**Rattus norvegicus Tcf4 – Transcription factor 4**

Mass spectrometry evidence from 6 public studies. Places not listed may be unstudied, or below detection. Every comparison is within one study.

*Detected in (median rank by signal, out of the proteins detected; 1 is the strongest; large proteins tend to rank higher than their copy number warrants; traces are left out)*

cortical neurons: #2300 of 4700 (1 study)
right atrium: #3500 of 5700 (1 study)
left atrium: #3600 of 5600 (1 study)
left ventricle: #3600 of 5400 (1 study)
cultured neuronal cells: #4300 of 6300 (1 study)
heart: #4500 of 6700 (1 study)

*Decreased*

membrane-enriched fraction of rat L6 myoblast cell line differentiated into myotubes; 7-day myotubes vs undifferentiated myoblasts: 1.5-fold (n=3)

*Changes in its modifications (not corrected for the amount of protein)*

S290 phosphorylation (Q62655): differentiated rat L6 myotubes; aripiprazole vs untreated: 1.9-fold lower (n=4)